Vitis vinifera VIT_08s0007g09010 (S-formylglutathione hydrolase)

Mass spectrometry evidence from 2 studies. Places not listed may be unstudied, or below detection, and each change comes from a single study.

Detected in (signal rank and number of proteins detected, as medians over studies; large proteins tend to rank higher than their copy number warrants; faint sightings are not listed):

• leaf (Vitis vinifera with Grapevine red blotch virus)	no. 600 of 3000 (1 study)
• leaf	no. 590 of 2900 (1 study)
• leaf petiole (Vitis vinifera with Grapevine red blotch virus)	no. 740 of 4000 (1 study)
• leaf petiole	no. 800 of 3900 (1 study)
• young leaf	no. 650 of 2400 (1 study)
• young leaf (Vitis vinifera with Grapevine red blotch virus)	no. 680 of 2400 (1 study)
• berry mesocarp	no. 810 of 1400 (1 study)

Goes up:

• post-veraison vs veraison — berry mesocarp of Niagara Rosada grapevine — 2.3× (n=3)